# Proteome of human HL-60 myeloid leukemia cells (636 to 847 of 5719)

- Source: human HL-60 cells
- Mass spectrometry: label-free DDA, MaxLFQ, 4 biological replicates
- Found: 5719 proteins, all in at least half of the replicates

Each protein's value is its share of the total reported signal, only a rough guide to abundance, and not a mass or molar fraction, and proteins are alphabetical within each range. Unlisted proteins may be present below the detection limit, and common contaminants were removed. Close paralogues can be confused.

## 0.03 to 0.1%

- ADSL
- AIFM1
- AIMP2
- ATP5F1D
- ATXN10
- BAZ1B
- COPG1
- DARS2
- DEK
- ERLIN2
- FDFT1
- G6PD
- HSD17B12
- IGF2R
- KHDRBS1
- LPCAT2
- NDUFB10
- NUMA1
- PLOD3
- PSMA6
- PSMC3
- RAB14
- RBM14
- RPL31
- RPS26/RPS26P11
- SEC61A1
- SF3A1
- SF3A3
- SNRPG/SNRPGP15
- SRSF6
- STT3B
- TMED9
- TOMM20
- U2AF1
- U2AF2
- UBE2L3
- XPO5

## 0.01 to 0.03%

- ABCF1
- ABCF2
- ACIN1
- ADH5
- ADK
- ALYREF
- ANP32B
- ANP32E
- APOE
- ARL8B
- ARPC3
- ARPC5
- ATP1B3
- ATP5MG
- BAG2
- BASP1
- BRIX1
- BUB3
- BZW1
- BZW2
- CAPRIN1
- CCDC47
- CKAP5
- CLPX
- CNBP
- CNOT1
- COPB2
- CORO7
- CPNE1
- CRYZ
- CTSC
- DDT/DDTL
- DDX46
- DDX6
- DIS3
- DLST
- DNAJC3
- DNAJC7
- DNM1L
- DNM2
- DOCK8
- DPP7
- DTYMK
- ECPAS
- EDC4
- EIF2S1
- EIF2S2
- EIF3D
- EIF3M
- EIF4A2
- EIF4G2
- EIF5
- EIF6
- ELMO1
- EMC1
- ERLIN1
- FSCN1
- FUS
- FXR1
- G3BP2
- GEMIN5
- GLO1
- GLRX3
- GNL3
- GTPBP4
- H2BC21/H2BC11/H2BC3/…
- HDAC1
- HINT1
- HK2
- HLA-B
- HNRNPH3
- HNRNPUL1
- HP1BP3
- HSP90AB2P
- HSPA4L
- IDH3B
- KTN1
- LAMP1
- LARP1
- LRPAP1
- LYAR
- M6PR
- MANF
- METAP1
- MGST1
- MIA3
- MRPL46
- MSH2
- MTA2
- MTDH
- MTHFD1L
- MYCBP2
- MYO18A
- NACA
- NCBP1
- NDUFS2
- NDUFV1
- NME1
- NOP2
- NPEPPS
- NSF
- NUP107
- NUP133
- OGDH
- PES1
- PFAS
- PGAM5
- PGM2
- PGRMC1
- PLIN3
- POLD1
- POLR2B
- PRG2
- PRMT1
- PSAT1
- PSMA3
- PSMA4
- PSMB1
- PSMC2
- PSMC5
- PSMD12
- PSMD6
- PTCD3
- PTPRC
- PUS1
- RAB5C
- RAB7A
- RAB8A
- RAD50
- RBM39
- RFC3
- RPLP1
- RPS15
- RPS21
- RPS6KA1
- RTN4
- S100A11
- SAE1
- SDHB
- SEPTIN2
- SEPTIN7
- SLC16A3
- SLC1A5
- SNRNP40
- SNRNP70
- SP100
- SPCS2
- SRP68
- SRP72
- SRPRB
- SRRM2
- SRSF2
- SSR1
- SUMO2
- TBL3
- TCOF1
- THOC2
- TMED2
- TMEM33
- TNPO1
- TOMM5
- TRA2B
- TRIM25
- TSFM
- TXNDC12
- UBA2
- UBE2M
- UNC13D
- UQCRH
- USP5
- VCL
- VIM
- VPS4B
- ZC3HAV1
- ZMPSTE24